Arabidopsis thaliana AT2G17320 protein (At2g17320)

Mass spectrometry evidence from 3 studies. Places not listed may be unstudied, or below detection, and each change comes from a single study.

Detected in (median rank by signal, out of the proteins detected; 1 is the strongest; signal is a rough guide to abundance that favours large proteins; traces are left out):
seedling | #2700 of 6200 (2 studies, 2200 to 3300)

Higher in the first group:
nitrogen starvation vs control with nitrogen, in atg8 nine-gene mutant — Arabidopsis thaliana plants — quantified only in atg8 N starvation (n=4)

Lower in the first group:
nitrogen starvation vs control with nitrogen — Arabidopsis thaliana Col-0 plants — 2.4-fold (n=4)
carbon starvation vs control with carbon, in atg5 knockout — Arabidopsis thaliana plants — 2.7-fold (n=4)
nitrogen starvation vs control with nitrogen, in atg5 knockout — Arabidopsis thaliana plants — 6.5-fold (n=4)